## Proteome of Mycobacterium tuberculosis clinical isolate S169 grown at pH 6.5 (rows 1–515 of 2579)

A clinical isolate of Mycobacterium tuberculosis, S169, which readily forms viable but non-replicating bacteria, was grown in vitro at pH 6.5, a condition in which it replicates actively. The strain carries the reporter plasmid pTiGc. Cells were broken by bead-beating in SDS buffer, and the lysate was cleared by centrifugation and filtration before digestion, so the sample mainly reflects soluble cellular proteins.

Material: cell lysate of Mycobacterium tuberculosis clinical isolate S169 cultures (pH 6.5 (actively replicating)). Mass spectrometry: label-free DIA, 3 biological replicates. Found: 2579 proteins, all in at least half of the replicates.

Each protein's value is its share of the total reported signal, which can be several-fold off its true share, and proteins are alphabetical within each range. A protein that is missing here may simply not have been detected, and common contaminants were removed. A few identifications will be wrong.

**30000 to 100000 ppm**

| Gene name | Protein |
| --- | --- |
| groEL2 | Chaperonin GroEL 2 |

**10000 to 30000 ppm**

| Symbol | Protein |
| --- | --- |
| acpM | Meromycolate extension acyl carrier protein |
| dnaK | Chaperone protein DnaK |
| esxB | ESAT-6-like protein EsxB |
| groES | Co-chaperonin GroES |
| hspX | Alpha-crystallin |
| tuf | Elongation factor Tu |

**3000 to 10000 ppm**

| Gene | Protein name |
| --- | --- |
| atpA | ATP synthase subunit alpha |
| atpD | ATP synthase subunit beta |
| clpP2 | ATP-dependent Clp protease proteolytic subunit 2 |
| dlaT | Dihydrolipoyllysine-residue acetyltransferase component of pyruvate dehydrogenase complex |
| espF | ESX-1 secretion-associated protein EspF |
| etfA | Electron transfer flavoprotein subunit alpha |
| etfB | Electron transfer flavoprotein subunit beta |
| fabG4 | 3-oxoacyl-[acyl-carrier-protein] reductase [NADH] |
| groEL1 | Chaperonin GroEL 1 |
| hadB | (3R)-hydroxyacyl-ACP dehydratase subunit HadB |
| hbhA | Heparin-binding hemagglutinin |
| hupB | DNA-binding protein HupB |
| katG | Catalase-peroxidase |
| lldD | Putative L-lactate dehydrogenase |
| lsr2 | Nucleoid-associated protein Lsr2 |
| metE | 5-methyltetrahydropteroyltriglutamate--homocysteine methyltransferase |
| mihF | Integration host factor |
| moxR1 | Chaperone MoxR1 |
| mpt64 | Immunogenic protein MPT64 |
| ppiA | Peptidyl-prolyl cis-trans isomerase A |
| rplL | Large ribosomal subunit protein bL12 |
| rpoA | DNA-directed RNA polymerase subunit alpha |
| Rv0580c | Conserved protein |
| Rv1636 | Universal stress protein Rv1636 |
| Rv2159c | Alkyl hydroperoxide reductase Rv2159c |
| Rv2623 | Universal stress protein Rv2623 |
| Rv3224 | Possible iron-regulated short-chain dehydrogenase/reductase |
| wag31 | Cell wall synthesis protein Wag31 |

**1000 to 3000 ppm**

| Gene name | Description |
| --- | --- |
| accA3 | Biotin-dependent acyl-coenzyme A carboxylase alpha3 subunit |
| aceAa | Putative isocitrate lyase subunit A |
| aceAb | Putative isocitrate lyase subunit B |
| aceE | Pyruvate dehydrogenase E1 component |
| acn | Aconitate hydratase A |
| adhB | Alcohol dehydrogenase B |
| adk | Adenylate kinase |
| ahcY | Adenosylhomocysteinase |
| apa | Alanine and proline-rich secreted protein Apa |
| atpC | ATP synthase epsilon chain |
| atpFH | ATP synthase subunit b-delta |
| bfrB | Bacterioferritin BfrB |
| clpC1 | ATP-dependent Clp protease ATP-binding subunit ClpC1 |
| clpP1 | ATP-dependent Clp protease proteolytic subunit 1 |
| crp | CRP-like cAMP-activated global transcriptional regulator |
| cspA | Probable cold shock protein A |
| cspB | Probable cold shock-like protein B CspB |
| ctaC | Cytochrome c oxidase subunit 2 |
| cysA1 | Putative thiosulfate sulfurtransferase |
| dapB | 4-hydroxy-tetrahydrodipicolinate reductase |
| ddn | Deazaflavin-dependent nitroreductase |
| dnaJ1 | Chaperone protein DnaJ 1 |
| dnaN | Beta sliding clamp |
| eccA1 | ESX-1 secretion system protein EccA1 |
| eccD3 | ESX-3 secretion system protein EccD3 |
| eccD5 | ESX-5 secretion system protein EccD5 |
| echA16 | Probable enoyl-CoA hydratase EchA16 (Enoyl hydrase) (Unsaturated acyl-CoA hydratase) (Crotonase) |
| echA8 | Probable enoyl-CoA hydratase EchA8 |
| eno | Enolase |
| espB | ESX-1 secretion-associated protein EspB |
| espE | ESX-1 secretion-associated protein EspE |
| espH | ESX-1 secretion-associated protein EspH |
| espR | Nucleoid-associated protein EspR |
| fadA | Putative acyltransferase Rv0859 |
| fadA2 | Probable acetyl-CoA acyltransferase FadA2 (3-ketoacyl-CoA thiolase) (Beta-ketothiolase) |
| fadA3 | Probable beta-ketoacyl CoA thiolase FadA3 |
| fadB | Probable fatty oxidation protein FadB |
| fadD15 | Long-chain-fatty-acid--CoA ligase FadD15 |
| fadD2 | Long-chain-fatty-acid--CoA ligase FadD13 |
| fadD31 | Acyl-AMP synthetase |
| fadD32 | Long-chain-fatty-acid--AMP ligase FadD32 |
| fadE10 | Probable acyl-CoA dehydrogenase FadE10 |
| fadE25 | Probable acyl-CoA dehydrogenase FadE25 |
| fas | Probable fatty acid synthase Fas (Fatty acid synthetase) |
| frr | Ribosome-recycling factor |
| ftsZ | Cell division protein FtsZ |
| fumC | Fumarate hydratase class II |
| gabD2 | Putative succinate-semialdehyde dehydrogenase [NADP(+)] 2 |
| gap | Glyceraldehyde-3-phosphate dehydrogenase |
| garA | Glycogen accumulation regulator GarA |
| glcB | Malate synthase G |
| glnA1 | Glutamine synthetase |
| gltA2 | Citrate synthase 1 |
| greA | Transcription elongation factor GreA |
| grpE | Protein GrpE |
| hns | Histone-like protein Rv3852 |
| hrp1 | Hypoxic response protein 1 |
| htdX | 3-hydroxyacyl-thioester dehydratase X |
| icd-2 | Isocitrate dehydrogenase [NADP] 2 |
| ideR | Iron-dependent repressor IdeR |
| ilvC | Ketol-acid reductoisomerase (NADP(+)) |
| infC | Translation initiation factor IF-3 |
| kasA | 3-oxoacyl-[acyl-carrier-protein] synthase 1 |
| kasB | 3-oxoacyl-[acyl-carrier-protein] synthase 2 |
| kgd | Multifunctional 2-oxoglutarate metabolism enzyme |
| lipR | Putative acetyl-hydrolase LipR |
| lpqD | Probable conserved lipoprotein LpqD |
| lprA | Lipoprotein LprA |
| lprG | Lipoarabinomannan carrier protein LprG |
| mas | Probable multifunctional mycocerosic acid synthase membrane-associated Mas |
| mdh | Malate dehydrogenase |
| metK | S-adenosylmethionine synthase |
| mhuD | Heme oxygenase (mycobilin-producing) |
| mkl | Probable ribonucleotide transport ATP-binding protein mkl |
| mpt63 | Immunogenic protein MPT63 |
| mtb12 | Low molecular weight antigen MTB12 |
| mtrA | DNA-binding response regulator MtrA |
| ndkA | Nucleoside diphosphate kinase |
| nuoG | NADH-quinone oxidoreductase subunit G |
| nusG | Transcription termination/antitermination protein NusG |
| phoP | Possible two component system response transcriptional positive regulator PhoP |
| pknD | Serine/threonine-protein kinase PknD |
| pks13 | Polyketide synthase Pks13 |
| pks2 | Phthioceranic/hydroxyphthioceranic acid synthase |
| pntAa | NAD(P) transhydrogenase subunit alpha part 1 |
| PPE68 | PPE family immunomodulator PPE68 |
| pra | Proline-rich antigen homolog |
| prs | Ribose-phosphate pyrophosphokinase |
| pspA | PspA protein |
| pstS1 | Phosphate-binding protein PstS 1 |
| qcrA | Cytochrome bc1 complex Rieske iron-sulfur subunit |
| qcrB | Cytochrome bc1 complex cytochrome b subunit |
| rho | Transcription termination factor Rho |
| rplA | Large ribosomal subunit protein uL1 |
| rplD | Large ribosomal subunit protein uL4 |
| rplI | Large ribosomal subunit protein bL9 |
| rplJ | Large ribosomal subunit protein uL10 |
| rplM | Large ribosomal subunit protein uL13 |
| rplO | Large ribosomal subunit protein uL15 |
| rplP | Large ribosomal subunit protein uL16 |
| rplR | Large ribosomal subunit protein uL18 |
| rplV | Large ribosomal subunit protein uL22 |
| rpoB | DNA-directed RNA polymerase subunit beta |
| rpoC | DNA-directed RNA polymerase subunit beta' |
| rpsA | Small ribosomal subunit protein bS1 |
| rpsB | Small ribosomal subunit protein uS2 |
| rpsC | Small ribosomal subunit protein uS3 |
| rpsD | Small ribosomal subunit protein uS4 |
| rpsE | Small ribosomal subunit protein uS5 |
| rpsF | Small ribosomal subunit protein bS6 |
| rpsG | Small ribosomal subunit protein uS7 |
| rpsH | Small ribosomal subunit protein uS8 |
| rpsI | Small ribosomal subunit protein uS9 |
| rpsJ | Small ribosomal subunit protein uS10 |
| rpsM | Small ribosomal subunit protein uS13 |
| rpsO | Small ribosomal subunit protein uS15 |
| rpsP | Small ribosomal subunit protein bS16 |
| rpsQ | Small ribosomal subunit protein uS17 |
| rpsT | Small ribosomal subunit protein bS20 |
| Rv0148 | Putative short-chain type dehydrogenase/reductase Rv0148 |
| Rv0426c | Possible transmembrane protein |
| Rv0530 | Conserved protein |
| Rv0569 | Uncharacterized protein Rv0569 |
| Rv0801 | Conserved protein |
| Rv0831c | Conserved protein |
| Rv0925c | Conserved protein |
| Rv1488 | Uncharacterized protein Rv1488 |
| Rv1544 | Possible ketoacyl reductase |
| Rv1598c | Conserved protein |
| Rv1638A | Phage shock protein A (IM30) |
| Rv1771 | L-gulono-1,4-lactone dehydrogenase |
| Rv1871c | Conserved protein |
| Rv1919c | Conserved protein |
| Rv2005c | Universal stress protein Rv2005c |
| Rv2091c | Uncharacterized protein Rv2091c |
| Rv2140c | UPF0098 protein Rv2140c |
| Rv2204c | Protein Rv2204c |
| Rv2298 | Uncharacterized oxidoreductase Rv2298 |
| Rv2302 | Uncharacterized protein Rv2302 |
| Rv2603c | Probable transcriptional regulatory protein Rv2603c |
| Rv2619c | Conserved protein |
| Rv2620c | Probable conserved transmembrane protein |
| Rv2622 | Possible methyltransferase (Methylase) |
| Rv2629 | Uncharacterized protein Rv2629 |
| Rv2721c | Possible conserved transmembrane alanine and glycine rich protein |
| Rv2749 | Conserved protein |
| Rv2969c | Possible conserved membrane or secreted protein |
| Rv2971 | Aldo-keto reductase Rv2971 |
| Rv3094c | Hydroxylase |
| Rv3127 | Uncharacterized protein Rv3127 |
| Rv3269 | Conserved protein |
| Rv3716c | Nucleoid-associated protein Rv3716c |
| Rv3718c | Conserved protein |
| Rv3747 | Conserved protein |
| serA | D-3-phosphoglycerate dehydrogenase |
| ssb | Single-stranded DNA-binding protein |
| sseA | Putative thiosulfate sulfurtransferase SseA |
| sseC2 | Uncharacterized protein Rv0814c |
| sucC | Succinate--CoA ligase [ADP-forming] subunit beta |
| sucD | Succinate--CoA ligase [ADP-forming] subunit alpha |
| tig | Trigger factor |
| tkt | Transketolase |
| trpC | Indole-3-glycerol phosphate synthase |
| trxA | Thioredoxin |
| tsf | Elongation factor Ts |
| vapB38 | Putative antitoxin VapB38 |

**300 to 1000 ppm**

| Symbol | Protein name |
| --- | --- |
| accD4 | Biotin-dependent long chain acyl-coenzyme A carboxylase beta4 subunit |
| accD5 | Biotin-dependent acetyl-/propionyl-coenzyme A carboxylase beta5 subunit |
| accD6 | Biotin-dependent acetyl-/propionyl-coenzyme A carboxylase beta6 subunit |
| accE5 | Biotin-dependent acetyl-/propionyl-coenzyme A carboxylase epsilon subunit |
| acg | Putative NAD(P)H nitroreductase acg |
| adhC | NADP-dependent alcohol dehydrogenase C |
| adhD | Putative alcohol dehydrogenase D |
| adoK | Adenosine kinase |
| ahpE | Alkyl hydroperoxide reductase E |
| amiC | Putative amidase AmiC |
| argG | Argininosuccinate synthase |
| aroC | Chorismate synthase |
| aroG | Phospho-2-dehydro-3-deoxyheptonate aldolase AroG |
| asd | Aspartate-semialdehyde dehydrogenase |
| ask | Aspartokinase |
| atpB | ATP synthase subunit a |
| atpG | ATP synthase gamma chain |
| bcp | Putative peroxiredoxin Rv2521 |
| bcpB | Putative peroxiredoxin Rv1608c |
| bkdC | Dihydrolipoyllysine-residue acyltransferase component of branched-chain alpha-ketoacid dehydrogenase complex |
| carB | Carbamoyl phosphate synthase large chain |
| carD | RNA polymerase-binding transcription factor CarD |
| cbs | Probable cystathionine beta-synthase Rv1077 |
| cdh | Probable CDP-diacylglycerol pyrophosphatase |
| cds1 | L-cysteine desulfhydrase Cds1 |
| ceoB | Trk system potassium uptake protein TrkA |
| citA | Putative citrate synthase 2 |
| clpB | Chaperone protein ClpB |
| cmaA2 | Cyclopropane mycolic acid synthase 2 |
| coaX | Type III pantothenate kinase |
| ctaD | Probable cytochrome c oxidase subunit 1 |
| ctpC | Manganese-exporting P-type ATPase |
| cwsA | Cell wall synthesis protein CwsA |
| dapD | 2,3,4,5-tetrahydropyridine-2,6-dicarboxylate N-succinyltransferase |
| desA1 | Putative acyl-[acyl-carrier-protein] desaturase DesA1 |
| desA2 | Putative acyl-[acyl-carrier-protein] desaturase DesA2 |
| devR | DNA-binding transcriptional activator DevR/DosR |
| dhaA | Haloalkane dehalogenase 3 |
| dhmA1 | Haloalkane dehalogenase 1 |
| dhmA2 | Haloalkane dehalogenase 2 |
| eccA3 | ESX-3 secretion system protein EccA3 |
| eccB3 | ESX-3 secretion system ATPase EccB3 |
| eccB5 | ESX-5 secretion system ATPase EccB5 |
| eccC3 | ESX-3 secretion system protein EccC3 |
| eccC5 | ESX-5 secretion system protein EccC5 |
| eccE3 | ESX-3 secretion system protein EccE3 |
| echA1 | Enoyl-CoA hydratase EchA19 |
| echA21 | Possible enoyl-CoA hydratase EchA21 (Enoyl hydrase) (Unsaturated acyl-CoA hydratase) (Crotonase) |
| echA3 | Probable enoyl-CoA hydratase EchA3 (Enoyl hydrase) (Unsaturated acyl-CoA hydratase) (Crotonase) |
| echA5 | Probable enoyl-CoA hydratase EchA5 (Enoyl hydrase) (Unsaturated acyl-CoA hydratase) (Crotonase) |
| echA6 | Probable enoyl-CoA hydratase EchA6 |
| eis | N-acetyltransferase Eis |
| embR | Transcriptional regulatory protein EmbR |
| ephG | Epoxide hydrolase EphG |
| espD | ESX-1 secretion-associated protein EspD |
| espG1 | ESX-1 secretion-associated protein EspG1 |
| espG5 | ESX-5 secretion-associated protein EspG5 |
| espI | ESX-1 secretion-associated protein EspI |
| espJ | ESX-1 secretion-associated protein EspJ |
| espK | ESX-1 secretion-associated protein EspK |
| espL | ESX-1 secretion-associated protein EspL |
| esxA | 6 kDa early secretory antigenic target |
| esxD | ESAT-6-like protein EsxD |
| ettA | Energy-dependent translational throttle protein EttA |
| fadA4 | Probable acetyl-CoA acetyltransferase |
| fadB2 | 3-hydroxybutyryl-CoA dehydrogenase |
| fadD13 | Long-chain-fatty-acid--CoA ligase FadD13 |
| fadD28 | Long-chain-fatty-acid--AMP ligase FadD28 |
| fadE23 | Probable acyl-CoA dehydrogenase FadE23 |
| fadE24 | Probable acyl-CoA dehydrogenase FadE24 |
| fadE4 | Probable acyl-CoA dehydrogenase FadE4 |
| fadE5 | Broad-specificity linear acyl-CoA dehydrogenase FadE5 |
| fadE6 | Probable acyl-CoA dehydrogenase FadE6 |
| fadE7 | Acyl-CoA dehydrogenase FadE7 |
| fadH | Probable NADPH dependent 2,4-dienoyl-CoA reductase FadH (2,4-dienoyl coenzyme A reductase) (4-enoyl-CoA reductase) |
| fba | Fructose-bisphosphate aldolase |
| fbpB | Diacylglycerol acyltransferase/mycolyltransferase Ag85B |
| fdxC | Ferredoxin |
| fhaA | FHA domain-containing protein FhaA |
| fprA | NADPH-ferredoxin reductase FprA |
| ftsE | Cell division ATP-binding protein FtsE |
| ftsY | Signal recognition particle receptor FtsY |
| fusA | Elongation factor G |
| gabD1 | Succinate-semialdehyde dehydrogenase [NADP(+)] 1 |
| gcvT | Aminomethyltransferase |
| gdh | NAD-specific glutamate dehydrogenase |
| glgP | Glycogen phosphorylase |
| glmU | Bifunctional protein GlmU |
| glnA2 | Glutamine synthetase |
| glnB | Nitrogen regulatory protein P-II |
| glpX | Fructose-1,6-bisphosphatase class 2 |
| gltX | Glutamate--tRNA ligase |
| glyA1 | Serine hydroxymethyltransferase 1 |
| glyQS | Glycine--tRNA ligase |
| gpmA | 2,3-bisphosphoglycerate-dependent phosphoglycerate mutase |
| guaA | GMP synthase [glutamine-hydrolyzing] |
| guaB | Inosine-5'-monophosphate dehydrogenase |
| guaB1 | GMP reductase |
| gyrA | DNA gyrase subunit A |
| hom | Homoserine dehydrogenase |
| htdY | 3-hydroxyacyl-thioester dehydratase Y |
| htpG | Chaperone protein HtpG |
| htrA1 | Probable serine protease HtrA1 |
| ilvD | Dihydroxy-acid dehydratase |
| ilvX | Putative acetolactate synthase large subunit IlvX |
| infA | Translation initiation factor IF-1 |
| infB | Translation initiation factor IF-2 |
| inhA | Enoyl-[acyl-carrier-protein] reductase [NADH] |
| ispG | 4-hydroxy-3-methylbut-2-en-1-yl diphosphate synthase (flavodoxin) |
| korB | 2-oxoglutarate oxidoreductase subunit KorB |
| lepB | Signal peptidase I |
| leuB | 3-isopropylmalate dehydrogenase |
| leuS | Leucine--tRNA ligase |
| lipV | Lipase LipV |
| lpdC | Dihydrolipoyl dehydrogenase |
| lppX | Putative phthiocerol dimycocerosate transporter LppX |
| lpqE | Putative lipoprotein LpqE |
| lpqI | Beta-hexosaminidase LpqI |
| lpqN | Lipoprotein LpqN |
| lprC | Possible lipoprotein LprC |
| mabA | 3-oxoacyl-[acyl-carrier-protein] reductase MabA |
| mak | Maltokinase |
| manB | Mannose-1-phosphate guanylyltransferase |
| map | Methionine aminopeptidase 2 |
| metB | Cystathionine gamma-synthase |
| mmaA2 | Cyclopropane mycolic acid synthase MmaA2 |
| mmaA3 | Methoxy mycolic acid synthase MmaA3 |
| mmaA4 | Hydroxymycolate synthase MmaA4 |
| mmpL3 | Trehalose monomycolate exporter MmpL3 |
| moaB2 | MoaB/Mog domain-containing protein |
| mobA | Probable molybdenum cofactor guanylyltransferase |
| moeZ | Probable adenylyltransferase/sulfurtransferase MoeZ |
| moxR2 | Probable methanol dehydrogenase transcriptional regulatory protein MoxR2 |
| mpt51 | MPT51/MPB51 antigen |
| mrp | Iron-sulfur cluster carrier protein |
| msl3 | Mycolipanoate synthase |
| mtcA1 | Beta-carbonic anhydrase 1 |
| murE | UDP-N-acetylmuramoyl-L-alanyl-D-glutamate--2,6-diaminopimelate ligase |
| nadA | Quinolinate synthase |
| nadC | Nicotinate-nucleotide pyrophosphorylase [carboxylating] |
| narL | Probable transcriptional regulatory protein NarL |
| nrdB | R2-like ligand binding oxidase |
| nrdE | Ribonucleoside-diphosphate reductase subunit alpha |
| nuoA | NADH-quinone oxidoreductase subunit A |
| nuoF | NADH-quinone oxidoreductase subunit F |
| nuoI | NADH-quinone oxidoreductase subunit I |
| nusA | Transcription termination/antitermination protein NusA |
| pckG | Phosphoenolpyruvate carboxykinase [GTP] |
| pdtaR | Transcriptional regulatory protein PdtaR |
| pdxS | Pyridoxal 5'-phosphate synthase subunit PdxS |
| pepA | Probable cytosol aminopeptidase |
| pepD | Serine protease PepD |
| pepN | Aminopeptidase N |
| pepQ | Probable cytoplasmic peptidase PepQ |
| pgi | Glucose-6-phosphate isomerase |
| pgk | Phosphoglycerate kinase |
| pgl | 6-phosphogluconolactonase |
| pnp | Polyribonucleotide nucleotidyltransferase |
| ppgK | Polyphosphate glucokinase |
| ppiB | Probable peptidyl-prolyl cis-trans isomerase B |
| ppk2 | GDP-polyphosphate phosphotransferase |
| ppm1 | Bifunctional apolipoprotein N-acyltransferase/polyprenol monophosphomannose synthase |
| ppsE | Phenolphthiocerol/phthiocerol polyketide synthase subunit E |
| prcA | Proteasome subunit alpha |
| priA | Phosphoribosyl isomerase A |
| proC | Pyrroline-5-carboxylate reductase |
| pstS2 | Phosphate-binding protein PstS 2 |
| pstS3 | Phosphate-binding protein PstS 3 |
| purL | Phosphoribosylformylglycinamidine synthase subunit PurL |
| purS | Phosphoribosylformylglycinamidine synthase subunit PurS |
| pyk | Pyruvate kinase |
| pyrH | Uridylate kinase |
| qcrC | Cytochrome bc1 complex cytochrome c subunit |
| qor | Probable quinone reductase Qor (NADPH:quinone reductase) (Zeta-crystallin homolog protein) |
| regX3 | Sensory transduction protein RegX3 |
| rne | Ribonuclease E |
| rpiB | Ribose-5-phosphate isomerase B |
| rplB | Large ribosomal subunit protein uL2 |
| rplC | Large ribosomal subunit protein uL3 |
| rplE | Large ribosomal subunit protein uL5 |
| rplF | Large ribosomal subunit protein uL6 |
| rplK | Large ribosomal subunit protein uL11 |
| rplN | Large ribosomal subunit protein uL14 |
| rplQ | Large ribosomal subunit protein bL17 |
| rplT | Large ribosomal subunit protein bL20 |
| rplU | Large ribosomal subunit protein bL21 |
| rplW | Large ribosomal subunit protein uL23 |
| rpmC | Large ribosomal subunit protein uL29 |
| rpsK | Small ribosomal subunit protein uS11 |
| rpsS | Small ribosomal subunit protein uS19 |
| rraA | Putative 4-hydroxy-4-methyl-2-oxoglutarate aldolase |
| Rv0007 | Uncharacterized protein Rv0007 |
| Rv0036c | Uncharacterized protein Rv0036c |
| Rv0079 | Dormancy associated translation inhibitor |
| Rv0088 | Uncharacterized protein Rv0088 |
| Rv0120c | Elongation factor G-like protein |
| Rv0144 | Probable transcriptional regulatory protein (Possibly TetR-family) |
| Rv0147 | Aldehyde dehydrogenase |
| Rv0149 | Possible quinone oxidoreductase (NADPH:quinone oxidoreductase) (Zeta-crystallin) |
| Rv0180c | Probable conserved transmembrane protein |
| Rv0183 | Monoacylglycerol lipase |
| Rv0227c | Probable conserved membrane protein |
| Rv0247c | Probable succinate dehydrogenase [iron-sulfur subunit] (Succinic dehydrogenase) |
| Rv0248c | Probable succinate dehydrogenase [iron-sulfur subunit] (Succinic dehydrogenase) |
| Rv0281 | Putative S-adenosyl-L-methionine-dependent methyltransferase Rv0281 |
| Rv0315 | Possible beta-1,3-glucanase |
| Rv0333 | SnoaL-like domain-containing protein |
| Rv0338c | Probable iron-sulfur-binding reductase |
| Rv0390 | Conserved protein |
| Rv0439c | Probable dehydrogenase/reductase |
| Rv0458 | Probable aldehyde dehydrogenase |
| Rv0464c | Conserved protein |
| Rv0500A | Putative DNA-binding protein Rv0500A |
| Rv0504c | UPF0336 protein Rv0504c |
| Rv0523c | Conserved protein |
| Rv0537c | Probable integral membrane protein |
| Rv0538 | Possible conserved membrane protein |
| Rv0566c | Nucleotide-binding protein Rv0566c |
| Rv0637 | UPF0336 protein Rv0637 |
| Rv0730 | GCN5-related N-acetyltransferase |
| Rv0738 | Uncharacterized protein Rv0738 |
| Rv0760c | Conserved protein |
| Rv0854 | Conserved protein |
| Rv0870c | Possible conserved integral membrane protein |
| Rv0958 | Possible magnesium chelatase |
| Rv1060 | SRPBCC family protein |
| Rv1106c | 3 beta-hydroxysteroid dehydrogenase/Delta 5-->4-isomerase |
| Rv1109c | Uncharacterized protein Rv1109c |
| Rv1144 | Uncharacterized oxidoreductase Rv1144 |
| Rv1245c | Putative oxidoreductase SadH |
| Rv1261c | F420H(2)-dependent quinone reductase Rv1261c |
| Rv1269c | Protein Rv1269c |
| Rv1404 | Probable transcriptional regulatory protein |
| Rv1410c | Triacylglyceride transporter Rv1410c |
| Rv1480 | Uncharacterized protein Rv1480 |
| Rv1489 | Conserved protein |
| Rv1508c | Probable membrane protein |
| Rv1543 | Uncharacterized oxidoreductase Rv1543 |
| Rv1546 | Uncharacterized protein Rv1546 |
| Rv1558 | F420H(2)-dependent quinone reductase Rv1558 |
| Rv1683 | Possible bifunctional enzyme long-chain acyl-CoA synthase and lipase |
| Rv1738 | Uncharacterized protein Rv1738 |
| Rv1751 | Probable oxidoreductase |
| Rv1770 | Conserved protein |
| Rv1836c | Uncharacterized protein Rv1836c |
| Rv1855c | Possible oxidoreductase |
| Rv1856c | Putative oxidoreductase Rv1856c |
| Rv1893 | Uncharacterized protein |
| Rv1899c | Uncharacterized protein Rv1899c |
| Rv1978 | Conserved protein |
| Rv1993c | Uncharacterized protein Rv1993c |
| Rv1996 | Universal stress protein Rv1996 |
| Rv2054 | Conserved protein |
| Rv2074 | F420H(2)-dependent biliverdin reductase |
| Rv2129c | Probable oxidoreductase |
| Rv2161c | Conserved protein |
| Rv2197c | Uncharacterized protein Rv2197c |
| Rv2216 | Epimerase family protein Rv2216 |
| Rv2226 | Uncharacterized protein Rv2226 |
| Rv2237A | Conserved protein |
| Rv2258c | S-adenosylmethionine-dependent methyltransferase Rv2258c |
| Rv2406c | Conserved protein |
| Rv2509 | Probable short-chain type dehydrogenase/reductase |
| Rv2520c | Possible conserved membrane protein |
| Rv2536 | Probable conserved transmembrane protein |
| Rv2563 | Uncharacterized ABC transporter permease Rv2563 |
| Rv2617c | Probable transmembrane protein |
| Rv2953 | Trans-acting enoyl reductase |
| Rv3075c | Conserved protein |
| Rv3090 | Protease Rv3090 |
| Rv3099c | Conserved protein |
| Rv3131 | Putative NAD(P)H nitroreductase Rv3131 |
| Rv3143 | Uncharacterized response regulatory protein Rv3143 |
| Rv3169 | Conserved protein |
| Rv3196A | Uncharacterized protein |
| Rv3205c | Conserved protein |
| Rv3213c | Possible SOJ/para-related protein |
| Rv3237c | Conserved protein |
| Rv3273 | carbonic anhydrase |
| Rv3295 | Probable transcriptional regulatory protein (Probably TetR-family) |
| Rv3368c | Possible oxidoreductase |
| Rv3520c | Putative coenzyme F420-dependent oxidoreductase Rv3520c |
| Rv3587c | Probable conserved membrane protein |
| Rv3633 | Uncharacterized protein Rv3633 |
| Rv3651 |  |
| Rv3669 | Probable conserved transmembrane protein |
| Rv3678A | DUF4177 domain-containing protein |
| Rv3678c | Conserved protein |
| Rv3683 | Conserved protein |
| Rv3720 | Probable fatty acid methyltransferase Rv3720 |
| Rv3722c | Aspartate aminotransferase |
| Rv3778c | Uncharacterized protein Rv3778c |
| Rv3788 | Uncharacterized protein Rv3788 |
| Rv3816c | Possible acyltransferase |
| Rv3850 | Conserved protein |
| secE2 | Calcium dodecin |
| sir | Sulfite reductase [ferredoxin] |
| sodB | Superoxide dismutase [Fe] |
| sppA | Possible protease IV SppA (Endopeptidase IV) (Signal peptide peptidase) |
| tal | Transaldolase |
| tatA | Sec-independent protein translocase protein TatA |
| TB16.3 | Conserved protein TB16.3 |
| TB9.4 | Conserved protein TB9.4 |
| tgs1 | Probable diacyglycerol O-acyltransferase tgs1 |
| tgs2 | Probable diacyglycerol O-acyltransferase tgs2 |
| tpiA | Triosephosphate isomerase |
| trpA | Tryptophan synthase alpha chain |
| trpB | Tryptophan synthase beta chain |
| trxB | Thioredoxin reductase |
| tsaD | tRNA N6-adenosine threonylcarbamoyltransferase |
| umaA | S-adenosylmethionine-dependent methyltransferase UmaA |
| vapC10 | Ribonuclease VapC10 |
| virR | Vesiculogenesis and immune response regulator |
| zwf2 | Glucose-6-phosphate 1-dehydrogenase 2 |

The chaperonins GroEL2 and GroES, elongation factor Tu and the meromycolate acyl carrier protein AcpM, which supplies the mycolic acid pathway of the cell wall, rank highest. The dormancy-associated alpha-crystallin HspX and several universal stress proteins (Rv1636, Rv2623) are also prominent even in these actively growing cultures. Secreted antigens such as EsxB and MPT64 appear as well, since they are made inside the cell before export.